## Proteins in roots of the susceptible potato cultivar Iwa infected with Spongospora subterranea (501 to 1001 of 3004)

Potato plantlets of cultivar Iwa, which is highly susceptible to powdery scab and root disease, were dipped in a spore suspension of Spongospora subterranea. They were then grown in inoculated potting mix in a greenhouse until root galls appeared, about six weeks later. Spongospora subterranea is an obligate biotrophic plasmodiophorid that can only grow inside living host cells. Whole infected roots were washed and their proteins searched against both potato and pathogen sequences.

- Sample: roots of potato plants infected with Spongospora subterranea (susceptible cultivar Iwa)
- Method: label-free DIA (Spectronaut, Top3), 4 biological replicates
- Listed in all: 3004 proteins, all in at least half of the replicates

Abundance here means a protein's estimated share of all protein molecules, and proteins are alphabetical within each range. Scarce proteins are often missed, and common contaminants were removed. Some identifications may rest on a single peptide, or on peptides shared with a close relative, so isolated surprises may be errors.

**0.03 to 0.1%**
- 35G – 14-3-3 protein
- A0A0H5R3P0 – 40S ribosomal protein S23 from Spongospora subterranea
- A0A0H5R3Q5 – 60S ribosomal protein L21 from Spongospora subterranea
- A0A0H5R3T2 – Adenosylhomocysteinase from Spongospora subterranea
- A0A0H5R3U4 – CS domain-containing protein from Spongospora subterranea
- A0A0H5R3X2 – 40S ribosomal protein S7 from Spongospora subterranea
- A0A0H5R4R7 – 40S ribosomal protein S8 from Spongospora subterranea
- A0A0H5R4U4 – Metal-dependent protein hydrolase from Spongospora subterranea
- A0A0H5R5T6 – Proteasome subunit alpha type from Spongospora subterranea
- A0A0H5R6J2 – fumarate hydratase from Spongospora subterranea
- A0A0H5RJD5 – 30S ribosomal protein S8, chloroplastic from Spongospora subterranea
- A0A0H5RJH9 – 40S ribosomal protein S4 from Spongospora subterranea
- A0A0H5RJQ5 – Proteasome subunit beta from Spongospora subterranea
- ADH3 – Alcohol dehydrogenase 3
- AOX – Ubiquinol oxidase
- CHTB4 – Endochitinase 4
- CPK5 – Calcium-dependent protein kinase 5
- EIF5A1 – Eukaryotic translation initiation factor 5A-1/2
- HrBP1 – Harpin binding protein 1
- K7VPB9 – Ubiquitin carrier protein
- LOC102577559 – Feruloyl transferase
- LOC102577603 – RNA-binding protein
- LOC102577626 – Epoxide hydrolase
- LOC102577675 – Ribosomal protein L5
- LOC102577689 – GTP-binding protein
- LOC102577699 – Small GTP-binding protein Sar1BNt
- LOC102577788 – 60s acidic ribosomal protein
- LOC102577923 – GDP-mannose 3',5'-epimerase
- LOC102578147 – Elongation factor 1-gamma
- LOC102578660 – Glutamate decarboxylase
- LOC102578762 – TCP domain class transcription factor
- LOC102579092 – Class III chitinase
- LOC102579457 – Eukaryotic translation initiation factor
- LOC102579671 – ATP citrate synthase
- LOC102579708 – Protein decapping 5
- LOC102580007 – Patellin-3
- LOC102580084 – 60S ribosomal protein L10
- LOC102580154 – 40S ribosomal protein S26
- LOC102580394 – MFP1 attachment factor 1
- LOC102580450 – Syntaxin
- LOC102580488 – Serine hydroxymethyltransferase
- LOC102580740 – Epidermis-specific secreted glycoprotein EP1
- LOC102580973 – Isopentenyl-diphosphate Delta-isomerase
- LOC102581214 – Gamma glutamyl transpeptidases
- LOC102581384 – Acetyl-coenzyme A synthetase
- LOC102581426 – Acyl-CoA dehydrogenase
- LOC102581509 – Aminoaldehyde dehydrogenase 2
- LOC102581514 – RNA binding protein
- LOC102581547 – Ribosomal protein S14
- LOC102581830 – 60S ribosomal protein L18a
- LOC102581844 – Ferredoxin
- LOC102581950 – 14-3-3 protein
- LOC102581957 – Peptidase, trypsin-like serine and cysteine proteases
- LOC102582159 – Xylose isomerase
- LOC102582196 – Cytochrome c
- LOC102582209 – Heat shock 70 kDa protein, mitochondrial
- LOC102582256 – GDP-mannose 3',5'-epimerase
- LOC102582282 – Peroxidase
- LOC102582385 – Rotenone-insensitive NADH-ubiquinone oxidoreductase, mitochondrial
- LOC102582386 – Metacaspase 1
- LOC102582495 – Aspartic protease
- LOC102582800 – Usp domain-containing protein
- LOC102583088 – Hydrolase, hydrolyzing O-glycosyl compounds
- LOC102583223 – 60S ribosomal protein L30
- LOC102583253 – TSI-1 protein
- LOC102583517 – Glycosyltransferase
- LOC102583614 – Prenylcysteine oxidase
- LOC102583671 – Permease I
- LOC102583725 – Nucleic acid binding protein
- LOC102584005 – Superoxide dismutase
- LOC102584017 – Peptide N-glycanase
- LOC102584051 – GDSL-like Lipase/Acylhydrolase family protein
- LOC102584494 – Glutathione S-transferase T4
- LOC102584742 – Small GTP-binding protein
- LOC102584969 – Actin
- LOC102585025 – Aldose 1-epimerase
- LOC102585356 – Vacuolar protein sorting-associated protein 29
- LOC102585360 – LeArcA1 protein
- LOC102585385 – Acidic ribosomal protein P1a
- LOC102585760 – Osmotin
- LOC102585780 – Thioredoxin-like_fold domain-containing protein
- LOC102585812 – Clathrin light chain
- LOC102585937 – Malate dehydrogenase
- LOC102586302 – Restricted tev movement 1
- LOC102586309 – Hsp70-interacting protein 1
- LOC102586441 – Deoxyuridine 5'-triphosphate nucleotidohydrolase
- LOC102586472 – Caffeoyl-CoA O-methyltransferase
- LOC102586688 – Trypsin inhibitor 1
- LOC102586706 – Ubiquinone biosynthesis protein
- LOC102586770 – Glucan endo-1,3-beta-glucosidase
- LOC102586989 – 12-oxophytodienoate reductase 3
- LOC102587145 – Ribosomal protein
- LOC102587455 – Formylglycinamide ribonucleotide amidotransferase
- LOC102587618 – Peroxidase
- LOC102587731 – 117M18_4
- LOC102587738 – Spermidine synthase
- LOC102587831 – ATP:AMP phosphotransferase
- LOC102587902 – 3-beta hydroxysteroid dehydrogenase/isomerase
- LOC102587939 – NEDD8 RUB2
- LOC102587986 – Small molecular heat shock protein 10
- LOC102588039 – 6,7-dimethyl-8-ribityllumazine synthase
- LOC102588095 – Hydroxycinnamoyl transferase
- LOC102588246 – Chloroplast heat shock protein 70-2
- LOC102588370 – D-fructose-1,6-bisphosphate 1-phosphohydrolase
- LOC102588383 – Phosphoinositide phospholipase C
- LOC102588449 – Hsc70
- LOC102588569 – Ribose-5-phosphate isomerase
- LOC102588687 – Phospholipase D
- LOC102588697 – Chilling-responsive protein
- LOC102588789 – PR-1
- LOC102588923 – P5CDH1
- LOC102588958 – Str_synth domain-containing protein
- LOC102589135 – Vacuolar proton ATPase subunit E
- LOC102589310 – Phosphomannomutase
- LOC102589354 – Histone H1
- LOC102589405 – Glutathione synthetase
- LOC102589456 – Dihydrolipoamide acetyltransferase component of pyruvate dehydrogenase complex
- LOC102589528 – Response to dessication RD2
- LOC102589540 – Ribosomal protein L5
- LOC102590107 – Ribosomal protein L3
- LOC102590195 – Mitochondrial phosphate carrier protein
- LOC102590378 – Epoxide hydrolase 1
- LOC102590584 – Acid phosphatase 1
- LOC102590689 – Glutathione s-transferase
- LOC102590709 – Chaperonin CPN60-2, mitochondrial
- LOC102590789 – Peptidylprolyl isomerase
- LOC102591122 – Ribokinase
- LOC102591157 – Oligopeptidase A
- LOC102591475 – Germin-like protein
- LOC102591890 – Tonoplast intrinsic protein
- LOC102591897 – Protease C56
- LOC102591956 – Hydroxyphenylpyruvate reductase (HPPR)
- LOC102592089 – Protein disulfide-isomerase
- LOC102592278 – Major pollen allergen Ory s 1
- LOC102592386 – ATP synthase subunit d
- LOC102592447 – O-methyltransferase 3
- LOC102592767 – Pantoate--beta-alanine ligase
- LOC102592830 – Peroxidase
- LOC102592844 – Peroxidase
- LOC102592921 – Lesion-inducing protein
- LOC102592957 – Isocitrate dehydrogenase
- LOC102592997 – Nitrilase and fragile histidine triad fusion protein
- LOC102593041 – Oxoglutarate malate translocator
- LOC102593043 – HIPL1 protein
- LOC102593072 – Elongation factor 1B alpha-subunit
- LOC102593337 – Ripening regulated protein DDTFR10
- LOC102593463 – ALY protein
- LOC102593539 – CCHC-type integrase
- LOC102593694 – Small nuclear ribonucleoprotein Sm D1
- LOC102593714 – Peroxidase
- LOC102593817 – mitogen-activated protein kinase kinase
- LOC102593831 – Phytocyanin-like arabinogalactan-protein
- LOC102593985 – 40S ribosomal protein S8
- LOC102594080 – Protein disulfide-isomerase
- LOC102594416 – Pyruvate dehydrogenase E1 component subunit alpha
- LOC102594641 – Ribosomal protein L5
- LOC102594783 – Proteasome assembly chaperone 1
- LOC102594883 – Heat shock cognate 70 kDa protein
- LOC102594892 – Luminal-binding protein 5
- LOC102594935 – Cytochrome b5 isoform Cb5-A
- LOC102595135 – Phospholipase D
- LOC102595203 – Malate dehydrogenase
- LOC102595344 – Charged multivesicular body protein 2a
- LOC102595350 – Acylamino-acid-releasing enzyme
- LOC102595367 – CPRD49
- LOC102595378 – EF hand family protein
- LOC102595535 – Bacterial spot disease resistance protein 4
- LOC102595611 – AP complex subunit sigma
- LOC102596363 – Subtilisin-like protease
- LOC102596432 – 14-3-3 protein
- LOC102596468 – Pyruvate kinase
- LOC102596897 – UDP-glucuronate decarboxylase 2
- LOC102596906 – Hydrolase, hydrolyzing O-glycosyl compounds
- LOC102597056 – GDP-L-fucose synthase
- LOC102597275 – Protein yrdA
- LOC102597293 – CCT-theta
- LOC102597303 – Peroxidase
- LOC102597587 – Histidinol-phosphate aminotransferase, chloroplastic
- LOC102597848 – Kunitz trypsin inhibitor
- LOC102597966 – U6 snRNA-associated Sm-like protein LSm3
- LOC102598108 – Armadillo/beta-catenin repeat family protein
- LOC102598136 – HIPL1 protein
- LOC102598457 – Luminal-binding protein
- LOC102598533 – Sterol carrier protein 2 (SCP-2) family protein
- LOC102598634 – Peroxidase
- LOC102598917 – Copper ion binding protein
- LOC102598930 – Malate dehydrogenase
- LOC102598964 – Uncharacterized protein
- LOC102598975 – Stem 28 kDa glycoprotein
- LOC102599076 – Beta-hexosaminidase
- LOC102599082 – 4-hydroxy-4-methyl-2-oxoglutarate aldolase
- LOC102599353 – Calmodulin
- LOC102599420 – Proteasome subunit beta
- LOC102599458 – D-fructose-1,6-bisphosphate 1-phosphohydrolase
- LOC102599569 – CBS domain-containing protein
- LOC102599595 – Phosphoenolpyruvate carboxylase
- LOC102599718 – Protein yrdA
- LOC102599831 – Anthocyanidine rhamnosyl-transferase
- LOC102599864 – Beta-D-glucan exohydrolase
- LOC102599893 – ERBB-3 BINDING PROTEIN 1
- LOC102600015 – Proteasome subunit alpha type
- LOC102600112 – Ferredoxin-dependent glutamate synthase 1
- LOC102600255 – Expansin
- LOC102600412 – 60S ribosomal protein L22-3
- LOC102600433 – Inorganic diphosphatase
- LOC102600759 – Adenine phosphoribosyltransferase
- LOC102600813 – Proteasome subunit alpha type
- LOC102600999 – Fasciclin-like arabinogalactan protein 2
- LOC102601054 – Ketol-acid reductoisomerase
- LOC102601168 – Assimilatory sulfite reductase (ferredoxin)
- LOC102601213 – Glycine cleavage system P protein
- LOC102601464 – Protein disulfide-isomerase
- LOC102601553 – Calnexin
- LOC102601663 – Alpha-galactosidase
- LOC102601699 – Zinc binding dehydrogenase
- LOC102601759 – Endo-1,3-1,4-beta-d-glucanase
- LOC102601968 – Heterogeneous nuclear ribonucleoprotein 27C
- LOC102601988 – SKP1-like protein
- LOC102602267 – Calcium ion binding protein
- LOC102602290 – Acid phosphatase 1
- LOC102602804 – Dihydrolipoyl dehydrogenase
- LOC102603110 – Glutathione S-transferase
- LOC102603152 – Uncharacterized protein
- LOC102603178 – 40S ribosomal protein S12
- LOC102603407 – Asparagine--tRNA ligase
- LOC102603544 – Protein phosphatase 2c
- LOC102603592 – Glutathione peroxidase
- LOC102603659 – Glutathione S-transferase omega
- LOC102603826 – 2-oxoglutarate dehydrogenase
- LOC102603904 – ATP synthase subunit d, mitochondrial
- LOC102603979 – Zinc finger protein
- LOC102604042 – Carbonic anhydrase
- LOC102604150 – Dirigent protein
- LOC102604305 – 2-nitropropane dioxygenase
- LOC102604382 – Dihydrolipoyllysine-residue succinyltransferase
- LOC102604796 – Beta-galactosidase
- LOC102605006 – Pectinesterase
- LOC102605090 – Peptidyl-prolyl cis-trans isomerase
- LOC102605189 – Aspartate aminotransferase
- LOC102605393 – Cytochrome c1-1, heme protein, mitochondrial
- LOC102605614 – Aspartate aminotransferase
- LOC102605738 – Catechol oxidase
- LOC102605851 – Early nodulin 55-2
- LOC107057661 – Phenylalanine ammonia-lyase
- LOC107061245 – Cytochome b5
- M0ZHZ3 – Protease
- M0ZI24 – Carboxypeptidase
- M0ZIL5 – Peroxidase
- M0ZIM4 – Sugar transporter
- M0ZLQ3 – FERONIA receptor-like kinase
- M0ZLU9 – Protein CREG1
- M0ZM74 – 60S ribosomal protein L39-3
- M0ZMB0 – Ribonucleoprotein, chloroplast
- M0ZMG2 – Class II chitinase
- M0ZRT6 – Ribosomal protein L28
- M0ZSU7 – Spliceosome associated protein
- M0ZUF8 – Pre-mRNA splicing factor
- M0ZVS6 – 26S proteasome non-atpase regulatory subunit
- M0ZW51 – Ascorbate peroxidase
- M0ZXU8 – Phospholipase C/ phosphoric diester hydrolase
- M0ZYT4 – EIG-I24 protein
- M0ZZ08 – Pyruvate dehydrogenase E1 component subunit beta
- M1A2N1 – DUF7705 domain-containing protein
- M1A3V2 – Complex I-B22
- M1A4F5 – DUF642 domain-containing protein
- M1A616 – Leucine-rich repeat/extensin
- M1A832 – Thaumatin
- M1A8L3 – Peroxidase 2
- M1AA49 – 50S ribosomal protein L4, chloroplastic
- M1AB40 – Isoamylase isoform 3
- M1AE81 – Major intrinsic protein 2
- M1AGU2 – Peptidylprolyl isomerase
- M1AJZ1 – Polygalacturonase QRT3
- M1AKV0 – Prefoldin subunit 6
- M1AMN3 – 50S ribosomal protein L25
- M1APC9 – Acidic class II 1,3-beta-glucanase
- M1APH2 – Aspartic proteinase Asp1
- M1AQK7 – Pectinesterase inhibitor domain-containing protein
- M1AT67 – P23 co-chaperone
- M1AUJ0 – Alpha-galactosidase
- M1AUY9 – Chitinase
- M1AVP6 – DUF7705 domain-containing protein
- M1AWM7 – UDP-glucose 4-epimerase
- M1AYH3 – Allene-oxide cyclase
- M1B0W4 – Cystatin
- M1B991 – U2 snRNP auxiliary factor large subunit
- M1B9B0 – D-lactate dehydrognease 2
- M1BBH4 – Patellin-3
- M1BE73 – TMV-induced protein I
- M1BEH2 – Pantothenate kinase
- M1BEN2 – Beta-subunit of K+ channels
- M1BF44 – ADP-ribosyl cyclase/cyclic ADP-ribose hydrolase
- M1BFP7 – Aldehyde dehydrogenase
- M1BFU3 – Germin-like protein
- M1BP26 – Uncharacterized protein
- M1BSN9 – Translocon-associated protein subunit beta
- M1BY87 – Hydroxyproline-rich glycoprotein (HRGP)
- M1BZ05 – Histone H2A
- M1BZG1 – Villin headpiece
- M1C005 – Phosphoglycerate kinase
- M1C075 – Heat shock cognate protein 80
- M1C6K2 – Anthranilate phosphoribosyltransferase
- M1CAP0 – Long-chain acyl-CoA synthetase
- M1CCA9 – NAD(P)H dehydrogenase (quinone)
- M1CCF1 – ATP synthase 24 kDa subunit, mitochondrial
- M1CCR8 – Cystathionine gamma synthase
- M1CDM7 – 3-deoxy-8-phosphooctulonate synthase
- M1CE45 – Receptor protein kinase
- M1CJJ5 – Gamma-glutamyl kinase
- M1CLN2 – Insulin degrading enzyme
- M1CVR0 – Calcium ion binding protein
- M1CXM3 – Tubulin beta chain
- M1D5K5 – Non-specific lipid-transfer protein
- M1D905 – P69B protein
- M1DUC5 – Endo-1,3(4)-beta-glucanase
- M1DWJ7 – Basic 7S globulin 2 small subunit
- METK1 – S-adenosylmethionine synthase 1
- NAD9 – NADH dehydrogenase [ubiquinone] iron-sulfur protein 3
- P37221 – NAD-dependent malic enzyme, mitochondrial
- P93788 – Remorin
- PCM1 – Calmodulin-1
- PHA1 – Plasma membrane ATPase
- Q06355 – Catechol oxidase B, chloroplastic
- Q38JF9 – GTP-binding nuclear protein
- Q43644 – NADH dehydrogenase [ubiquinone] iron-sulfur protein 1, mitochondrial
- Q6SR52 – Actin from Spongospora subterranea
- Q8H9D2 – NAD(P)H:quinone oxidoreductase
- SHKA – Phospho-2-dehydro-3-deoxyheptonate aldolase 1, chloroplastic
- St14i – 14-3-3 protein
- TCTP – Translationally-controlled tumor protein homolog
- XEGIP4 – Basic 7S globulin 2 small subunit

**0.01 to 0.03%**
- A0A0H5R3Y0 – Uncharacterized protein from Spongospora subterranea
- A0A0H5R4P2 – 40S ribosomal protein SA from Spongospora subterranea
- A0A0H5R4Q3 – Ornithine aminotransferase from Spongospora subterranea
- A0A0H5R4R0 – Histone H2B from Spongospora subterranea
- A0A0H5R6N9 – Isocitrate dehydrogenase from Spongospora subterranea
- ARD – 1,2-dihydroxy-3-keto-5-methylthiopentene dioxygenase
- EBP1 – ERBB-3 BINDING PROTEIN 1
- EIF5A4 – Eukaryotic translation initiation factor 5A-4
- LOC102577503 – ATP-dependent Clp protease ATP-binding subunit clpA homolog CD4B, chloroplastic
- LOC102577624 – Tubulin beta chain
- LOC102577811 – Short-chain dehydrogenase/reductase
- LOC102577908 – Salt tolerance protein 5
- LOC102578391 – Peroxidase
- LOC102578514 – Chaperonin 21
- LOC102578523 – Glucose-6-phosphate/phosphate translocator 1, chloroplast
- LOC102578536 – Aminotransferase family protein
- LOC102579167 – Aspartic proteinase nepenthesin-2
- LOC102579186 – Ethylene response protein
- LOC102579446 – Aspartate aminotransferase
- LOC102579739 – Sucrase
- LOC102579744 – 14-3-3 protein 4
- LOC102579804 – Uncharacterized protein
- LOC102580161 – O-glucosyltransferase 2
- LOC102580486 – Uncharacterized protein
- LOC102580604 – Acidic endochitinase
- LOC102581028 – 40S ribosomal protein S21
- LOC102581476 – Mta/sah nucleosidase
- LOC102581666 – DUF538 family protein
- LOC102581875 – Proliferating cell nuclear antigen
- LOC102581939 – Peroxidase
- LOC102582004 – Laccase
- LOC102582168 – L-ascorbate oxidase
- LOC102582189 – NAD(P)H dehydrogenase (quinone)
- LOC102582200 – Senescence-associated protein
- LOC102582607 – AGO1-1
- LOC102582618 – Phenylalanine ammonia-lyase
- LOC102582954 – Proteasome subunit beta
- LOC102583234 – Ribosomal protein L28
- LOC102583658 – Aspartic proteinase nepenthesin-1
- LOC102583803 – Glycerol kinase
- LOC102583942 – Dolichyl-diphosphooligosaccharide--protein glycosyltransferase subunit 1
- LOC102584442 – Alpha-DOX1
- LOC102584452 – Fasciclin-like arabinogalactan protein 13
- LOC102584645 – Fibrillarin homolog
- LOC102584758 – Protein Z
- LOC102585000 – Phosphoenolpyruvate carboxylase
- LOC102585555 – Cysteine proteinase
- LOC102585668 – Mannan endo-1,4-beta-mannosidase
- LOC102585705 – Leucine-rich repeat extensin 3
- LOC102585903 – Purple acid phosphatase
- LOC102585951 – DUF26 domain-containing protein 2
- LOC102586094 – Osmotin OSML15
- LOC102586564 – 3-isopropylmalate dehydrogenase
- LOC102586753 – Elicitor-responsive protein
- LOC102586856 – 14-3-3 protein
- LOC102587134 – High-affinity nitrate transporter
- LOC102587234 – Peroxidase
- LOC102587356 – Nutrient reservoir
- LOC102587787 – Alpha-L-fucosidase
- LOC102588083 – Dirigent protein
- LOC102588219 – 3-phosphoshikimate 1-carboxyvinyltransferase
- LOC102588510 – Import inner membrane translocase subunit
- LOC102589019 – 3'-N-debenzoyl-2'-deoxytaxol N-benzoyltransferase
- LOC102589112 – Uncharacterized protein
- LOC102589148 – Patatin
- LOC102589183 – Senescence-associated protein
- LOC102589306 – Deoxyuridine 5'-triphosphate nucleotidohydrolase
- LOC102590795 – Hypersensitive-induced reaction protein
- LOC102590809 – Elicitor-inducible protein EIG-J7
- LOC102590982 – Chloroplast lumen common family protein
- LOC102591095 – Aldehyde dehydrogenase
- LOC102591139 – Histone H1F
- LOC102591367 – Short chain dehydrogenase
- LOC102591400 – Phosphoserine aminotransferase
- LOC102591504 – Oxidoreductase
- LOC102591542 – ATP synthase subunit e, mitochondrial
- LOC102591576 – Nucleosome assembly protein 1 2
- LOC102591714 – Small nuclear ribonucleoprotein-associated protein
- LOC102591845 – Alpha-1,4-glucan-protein synthase
- LOC102591865 – Carboxypeptidase
- LOC102592580 – Small GTPase Rab2
- LOC102592595 – Plant/T31B5-30 protein
- LOC102592796 – Isoamyl acetate-hydrolyzing esterase
- LOC102592958 – Pre-mRNA-splicing factor SF2
- LOC102593330 – Vesicle transport v-SNARE 11
- LOC102593496 – Enoyl-acyl-carrier-protein reductase
- LOC102593955 – Aldose 1-epimerase
- LOC102594819 – RuBisCO large subunit-binding protein subunit alpha, chloroplastic
- LOC102594905 – Reticuline oxidase
- LOC102594987 – Ribosomal protein
- LOC102595397 – F17H15.1/F17H15.1
- LOC102595492 – Alpha-mannosidase
- LOC102595544 – Basic 7S globulin 2 small subunit
- LOC102596028 – Major intrinsic protein 2
- LOC102596097 – 3-isopropylmalate dehydrogenase small subunit
- LOC102596145 – Monoxygenase
- LOC102596191 – Phosphoenolpyruvate carboxykinase (ATP)
- LOC102596211 – Lysine--tRNA ligase
- LOC102596221 – Glutamate decarboxylase isozyme 3
- LOC102596401 – Aldo/keto reductase
- LOC102596483 – Small GTP-binding protein
- LOC102596783 – Glutamine synthetase
- LOC102596853 – Serine protease
- LOC102597725 – Serine/threonine-protein phosphatase
- LOC102597729 – 2,4-dienoyl-CoA reductase
- LOC102597808 – Allyl alcohol dehydrogenase
- LOC102597864 – Galactose-1-phosphate uridylyltransferase
- LOC102597890 – Patellin 1
- LOC102598020 – Subtilase family protein
- LOC102598202 – Polygalacturonase
- LOC102598245 – Lectin kinase
- LOC102598516 – Inosine-5'-monophosphate dehydrogenase
- LOC102598775 – Dehydroquinate synthase
- LOC102598888 – Amidophosphoribosyltransferase
- LOC102599024 – Dehydrogenase
- LOC102599930 – 60S ribosomal protein L21
- LOC102600501 – 30S ribosomal protein S10, chloroplastic
- LOC102600594 – Aminopeptidase
- LOC102600601 – Coproporphyrinogen oxidase
- LOC102600811 – Transferase, transferring glycosyl groups
- LOC102600851 – Protein disulfide oxidoreductase
- LOC102601214 – Amidase
- LOC102601306 – Sm-like protein LSM2
- LOC102602226 – Peroxidase
- LOC102602851 – Isochorismatase domain-containing protein
- LOC102603327 – Histone H3
- LOC102603619 – 4-methyl-5(B-hydroxyethyl)-thiazol monophosphate biosynthesis enzyme
- LOC102603820 – Iron-sulfur assembly protein IscA-like 2, mitochondrial
- LOC102603935 – V-type proton ATPase subunit F
- LOC102604222 – Heat shock 70 kDa protein
- LOC102604637 – 26S proteasome subunit 4
- LOC102604685 – Dihydroflavonal-4-reductase
- LOC102604743 – Superoxide dismutase
- LOC102604822 – Ribosomal RNA small subunit methyltransferase G
- LOC102605665 – Serine hydroxymethyltransferase
- LOC102606169 – 40S ribosomal protein S5
- LOC107057656 – CXE carboxylesterase
- LOC107061668 – Peptide-N4-(N-acetyl-beta-glucosaminyl)asparagine amidase A
- M0ZQ26 – Glutathione S-transferase T2
- M0ZT33 – Heme oxygenase 1
- M0ZVJ4 – Hexosyltransferase
- M0ZZ66 – Neutral ceramidase
- M0ZZY1 – Eukaryotic translation initiation factor 3 subunit H
- M1A3V0 – Ubiquitin fusion-degradation protein
- M1A7S5 – 1,2-dihydroxy-3-keto-5-methylthiopentene dioxygenase
- M1AAD8 – ALOG domain-containing protein
- M1ABL9 – Vacuolar protein sorting-associated protein VPS4
- M1ADS2 – Neutral alpha-glucosidase ab
- M1AGP5 – Troponin C, skeletal muscle
- M1AHZ0 – CONSTANS interacting protein 2b
- M1AJI2 – Rhamnogalacturonan endolyase
- M1APL4 – Allene oxide syntase
- M1AT84 – Small nuclear ribonucleoprotein Sm D2
- M1AYV2 – Uncharacterized protein
- M1B8V3 – Polyadenylate-binding protein
- M1BNR7 – ALY protein
- M1BQX1 – FAD binding domain containing protein
- M1BTV6 – Alba domain-containing protein
- M1C6X4 – Ribosome assembly factor mrt4
- M1CBR7 – Coatomer subunit delta
- M1CD32 – Acyltransferase
- M1CDH4 – Plasma membrane ATPase
- M1D3P9 – Heat shock 70 kDa protein
- MAL2 – Alpha-glucosidase
- MPP – Mitochondrial processing peptidase
- P37225 – NAD-dependent malic enzyme 59 kDa isoform, mitochondrial
- P48502 – Cytochrome b-c1 complex subunit 7
- PHA2 – Plasma membrane ATPase
- PPA1 – Soluble inorganic pyrophosphatase PPA1
- StUGE51 – UDP-glucose 4-epimerase